Title: yejA, Microcin C transporter-periplasmic binding protein in Pseudomonas putida [Q88FF0]

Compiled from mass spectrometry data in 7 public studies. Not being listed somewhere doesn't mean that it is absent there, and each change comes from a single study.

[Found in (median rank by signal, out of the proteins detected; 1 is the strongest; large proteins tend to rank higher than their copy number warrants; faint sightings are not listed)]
- cultured cells [no. 1100 of 2100 (6 studies, 850 to 1600)]

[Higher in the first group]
- isoprenol vs no isoprenol, in Pseudomonas putida KT2440 strain HGL0640 cultured in M9 glucose medium: 1.6× (n=3)
- 0.2 mM NaF vs no NaF in crcB deletion, in Pseudomonas putida KT2440 cells in early exponential growth: 1.6× (n=3)

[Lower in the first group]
- CRISPRi PP_0812+PP_0813 vs control strain, in Pseudomonas putida KT2440 CRISPRi strains engineered for isoprenol production: 2× (n=3)